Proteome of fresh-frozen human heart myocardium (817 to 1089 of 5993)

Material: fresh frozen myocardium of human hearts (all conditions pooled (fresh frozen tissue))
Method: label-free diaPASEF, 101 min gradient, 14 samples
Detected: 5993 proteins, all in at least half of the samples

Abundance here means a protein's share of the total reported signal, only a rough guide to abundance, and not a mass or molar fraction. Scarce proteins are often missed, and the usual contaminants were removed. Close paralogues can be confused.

RPL38: 200 ppm; ANP32E: 200 ppm; SCCPDH: 200 ppm; C1QB: 200 ppm; TMLHE: 200 ppm; ANP32A: 200 ppm; EEF1B2: 200 ppm; NIPSNAP1: 190 ppm; IGHA2: 190 ppm; BZW2: 190 ppm; RPL24: 190 ppm; FIS1: 190 ppm; RAP1GDS1: 190 ppm; CTSZ: 190 ppm; CBR1: 190 ppm; PTGR1: 190 ppm; CAPN1: 190 ppm; NDUFAF4: 190 ppm; RPS29: 190 ppm; ANKRD2: 190 ppm; HNRNPH1: 190 ppm; RSU1: 190 ppm; PARVA: 190 ppm; TXN2: 190 ppm.
CDK5RAP3: 190 ppm; DNAJC13: 190 ppm; UNC45B: 190 ppm; OTUB1: 190 ppm; PDPR: 190 ppm; RHOB: 190 ppm; ATIC: 190 ppm; ARHGAP1: 190 ppm; DNAJA3: 190 ppm; DYNC1H1: 190 ppm; OBSCN: 190 ppm; NCL: 190 ppm; UBE2O: 190 ppm; BAG3: 190 ppm; CCT6A: 190 ppm; STBD1: 190 ppm; LTA4H: 190 ppm; RAB21: 190 ppm; CALU: 180 ppm; CAP1: 180 ppm; PDK4: 180 ppm; EEF1D: 180 ppm; TSPO: 180 ppm; COQ6: 180 ppm.
ME2: 180 ppm; CPNE3: 180 ppm; SPR: 180 ppm; HSPB8: 180 ppm; YBX1: 180 ppm; GSTT1: 180 ppm; CCT3: 180 ppm; LETM1: 180 ppm; GCDH: 180 ppm; PDK2: 180 ppm; RPS21: 180 ppm; MMUT: 180 ppm; PSME2: 180 ppm; ITIH2: 180 ppm; PNP: 180 ppm; LANCL1: 180 ppm; IDH1: 180 ppm; MXRA7: 180 ppm; YWHAH: 180 ppm; H1-5: 180 ppm; RPS12: 180 ppm; PSMC3: 180 ppm; SPTB: 180 ppm; RPL36: 170 ppm.
DIABLO: 170 ppm; PTPA: 170 ppm; PALLD: 170 ppm; NCEH1: 170 ppm; CAV2: 170 ppm; BLVRA: 170 ppm; DDOST: 170 ppm; RPL27: 170 ppm; TFG: 170 ppm; TSFM: 170 ppm; CES1: 170 ppm; CPPED1: 170 ppm; GLOD4: 170 ppm; TMEM43: 170 ppm; SIAE: 170 ppm; NCAM1: 170 ppm; RPL34: 170 ppm; MAP3K20: 170 ppm; CAPN2: 170 ppm; TCP1: 170 ppm; SH3BGRL: 170 ppm; CLTB: 170 ppm; GPT: 170 ppm; SEC22B: 170 ppm.
TIMM44: 170 ppm; ACTR2: 170 ppm; SDR39U1: 170 ppm; ACAA1: 170 ppm; LIMS1: 170 ppm; VCAN: 170 ppm; NHERF2: 170 ppm; DARS2: 170 ppm; SERPINH1: 170 ppm; CAV3: 170 ppm; ELOC: 170 ppm; VAT1: 160 ppm; SUOX: 160 ppm; FLOT1: 160 ppm; PPOX: 160 ppm; PSMA2: 160 ppm; EIF2S3: 160 ppm; SYNPO2: 160 ppm; IGHV3-49: 160 ppm; ADH1B: 160 ppm; F9: 160 ppm; NUBPL: 160 ppm; TMSB4X: 160 ppm; SNX1: 160 ppm.
TFRC: 160 ppm; MFN2: 160 ppm; XRCC5: 160 ppm; RPS14: 160 ppm; NEDD8: 160 ppm; PCBP2: 160 ppm; TXNRD2: 160 ppm; SFPQ: 160 ppm; PPP2R2A: 160 ppm; RPS17: 160 ppm; HNRNPU: 160 ppm; PRKCSH: 160 ppm; ACTA2: 160 ppm; C1QC: 160 ppm; PACSIN3: 160 ppm; PRKAR2A: 160 ppm; TMED10: 160 ppm; RYR2: 160 ppm; TKT: 160 ppm; LAMA5: 160 ppm; DDX1: 160 ppm; VWA8: 160 ppm; UBE2L3: 160 ppm; SKP1: 160 ppm.
PITRM1: 160 ppm; HEBP2: 160 ppm; CTNNA1: 160 ppm; PMPCA: 160 ppm; IGHV1-2: 160 ppm; SPRYD4: 160 ppm; RPN2: 150 ppm; RARS1: 150 ppm; PDP1: 150 ppm; TLN2: 150 ppm; ISOC2: 150 ppm; AAMDC: 150 ppm; WASHC5: 150 ppm; SGCB: 150 ppm; ASS1: 150 ppm; SET: 150 ppm; RPL27A: 150 ppm; PTGR3: 150 ppm; HNRNPM: 150 ppm; NEXN: 150 ppm; SLC2A1: 150 ppm; PRTN3: 150 ppm; IGHV4-28: 150 ppm, seen in 12 of 14; PDK1: 150 ppm.
AUH: 150 ppm; MSRB2: 150 ppm; TACO1: 150 ppm; CLIC5: 150 ppm; WBP2: 150 ppm; CD63: 150 ppm; TSN: 150 ppm; ALAS1: 150 ppm; PDE3A: 150 ppm; CLGN: 150 ppm; SLIRP: 150 ppm; PPT1: 150 ppm; CIRBP: 150 ppm; RPL35A: 150 ppm; ACAD9: 150 ppm; SIRT5: 150 ppm; IGHV3-74: 150 ppm; GLRX5: 150 ppm; VBP1: 150 ppm; HRG: 150 ppm; MYH10: 150 ppm; PPA1: 150 ppm; NDUFAF3: 150 ppm; TNNI1: 150 ppm.
SEPTIN9: 150 ppm; GET3: 150 ppm; ESYT1: 150 ppm; SCARB2: 150 ppm; OLA1: 150 ppm; PSMD2: 140 ppm; HSPA4: 140 ppm; KIF5B: 140 ppm; MYZAP: 140 ppm; SRI: 140 ppm; GLTP: 140 ppm; RPL10: 140 ppm; ITIH1: 140 ppm; S100A11: 140 ppm; EIF5: 140 ppm; MCEE: 140 ppm; FAH: 140 ppm; EIF4A3: 140 ppm; MTARC2: 140 ppm; CD151: 140 ppm; ELAC2: 140 ppm; SYPL1: 140 ppm; ANXA4: 140 ppm; SRPRA: 140 ppm.
PGK2: 140 ppm; USO1: 140 ppm; RPL35: 140 ppm; MPO: 140 ppm; IGHV1-46: 140 ppm; ASPN: 140 ppm; API5: 140 ppm; MVP: 140 ppm; GPX4: 140 ppm; ACYP2: 140 ppm; C11orf54: 140 ppm; IQGAP1: 140 ppm; EMILIN1: 140 ppm; DNM1L: 140 ppm; XRCC6: 140 ppm; APOE: 140 ppm; BCKDK: 140 ppm; PARVB: 140 ppm; DSG2: 140 ppm; KPNA4: 140 ppm; PTMS: 140 ppm; DTNA: 140 ppm; FXN: 140 ppm; DDB1: 140 ppm.
SERPINF1: 140 ppm; BCKDHB: 140 ppm; RPS5: 140 ppm; PSMC4: 140 ppm; LRBA: 140 ppm; SNRPE: 140 ppm; H2AZ2/H2AZ1: 140 ppm; HINT2: 140 ppm; AGK: 140 ppm; UCHL3: 140 ppm; CCT7: 140 ppm; MPI: 140 ppm; ABR: 140 ppm; DNAJC11: 140 ppm; NHLRC2: 130 ppm; NSFL1C: 130 ppm; ERP29: 130 ppm; PSMD3: 130 ppm; PEA15: 130 ppm; HPRT1: 130 ppm; EML2: 130 ppm; PTMA: 130 ppm; THBS1: 130 ppm; SGCA: 130 ppm.
DDX3X: 130 ppm; RAB14: 130 ppm; MLEC: 130 ppm; TAF15: 130 ppm; PPP1R7: 130 ppm; CAPZA1: 130 ppm; IGKV3-11: 130 ppm; APOC1: 130 ppm; HNRNPDL: 130 ppm.